Title: Xenopus laevis rif1.S – replication Timing regulatory factor 1 S homeolog isoform X1

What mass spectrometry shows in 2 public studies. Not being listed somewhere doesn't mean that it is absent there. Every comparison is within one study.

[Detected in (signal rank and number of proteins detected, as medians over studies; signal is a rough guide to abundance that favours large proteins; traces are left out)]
  oocytes	rank 2300 of 5100 (1 study)

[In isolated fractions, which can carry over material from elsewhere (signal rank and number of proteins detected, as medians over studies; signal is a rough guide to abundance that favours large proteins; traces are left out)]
  egg extract, chromatin	rank 23 of 460 (1 study)

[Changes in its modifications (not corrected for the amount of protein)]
  S1235 phosphorylation (A0A1L8EP28): Gwl depletion vs control antibody, at germinal vesicle breakdown [progesterone-matured Xenopus laevis oocytes injected with HA-TRIM21 mRNA]: quantified only in control GVBD (n=5)
  S1235 phosphorylation (A0A1L8EP28): Gwl depletion vs control antibody, 4 h after germinal vesicle breakdown [progesterone-matured Xenopus laevis oocytes injected with HA-TRIM21 mRNA]: quantified only in control GVBD+4h (n=5)
  S1448 phosphorylation (A0A1L8EP28): Gwl depletion vs control antibody, at germinal vesicle breakdown [progesterone-matured Xenopus laevis oocytes injected with HA-TRIM21 mRNA]: 18x higher (n=5)
  S1448 phosphorylation (A0A1L8EP28): Gwl depletion vs control antibody, 4 h after germinal vesicle breakdown [progesterone-matured Xenopus laevis oocytes injected with HA-TRIM21 mRNA]: 5.2x higher (n=5)
  S1449 phosphorylation (A0A1L8EP28): Gwl depletion vs control antibody, at germinal vesicle breakdown [progesterone-matured Xenopus laevis oocytes injected with HA-TRIM21 mRNA]: 20x higher (n=5)
  S1494 phosphorylation (A0A1L8EP28): Gwl depletion vs control antibody, 4 h after germinal vesicle breakdown [progesterone-matured Xenopus laevis oocytes injected with HA-TRIM21 mRNA]: quantified only in control GVBD+4h (n=5)
  S1641 phosphorylation (A0A1L8EP28): Gwl depletion vs control antibody, 4 h after germinal vesicle breakdown [progesterone-matured Xenopus laevis oocytes injected with HA-TRIM21 mRNA]: 11x lower (n=5)
  S1642 phosphorylation (A0A1L8EP28): Gwl depletion vs control antibody, 4 h after germinal vesicle breakdown [progesterone-matured Xenopus laevis oocytes injected with HA-TRIM21 mRNA]: 24x lower (n=5)
  S1693 phosphorylation (A0A1L8EP28): Gwl depletion vs control antibody, at germinal vesicle breakdown [progesterone-matured Xenopus laevis oocytes injected with HA-TRIM21 mRNA]: quantified only in control GVBD (n=5)
  S1693 phosphorylation (A0A1L8EP28): Gwl depletion vs control antibody, 4 h after germinal vesicle breakdown [progesterone-matured Xenopus laevis oocytes injected with HA-TRIM21 mRNA]: quantified only in control GVBD+4h (n=5)
  S1846 phosphorylation (A0A1L8EP28): Gwl depletion vs control antibody, 4 h after germinal vesicle breakdown [progesterone-matured Xenopus laevis oocytes injected with HA-TRIM21 mRNA]: quantified only in control GVBD+4h (n=5)
  S2325 phosphorylation (A0A1L8EP28): Gwl depletion vs control antibody, 4 h after germinal vesicle breakdown [progesterone-matured Xenopus laevis oocytes injected with HA-TRIM21 mRNA]: 3.9x lower (n=5)
  T1701 phosphorylation (A0A1L8EP28): Gwl depletion vs control antibody, 4 h after germinal vesicle breakdown [progesterone-matured Xenopus laevis oocytes injected with HA-TRIM21 mRNA]: quantified only in control GVBD+4h (n=5)
  T1739 phosphorylation (A0A1L8EP28): Gwl depletion vs control antibody, at germinal vesicle breakdown [progesterone-matured Xenopus laevis oocytes injected with HA-TRIM21 mRNA]: 5.1x lower (n=5)
  T1753 phosphorylation (A0A1L8EP28): Gwl depletion vs control antibody, 4 h after germinal vesicle breakdown [progesterone-matured Xenopus laevis oocytes injected with HA-TRIM21 mRNA]: quantified only in control GVBD+4h (n=5)
  T1849 phosphorylation (A0A1L8EP28): Gwl depletion vs control antibody, 4 h after germinal vesicle breakdown [progesterone-matured Xenopus laevis oocytes injected with HA-TRIM21 mRNA]: quantified only in control GVBD+4h (n=5)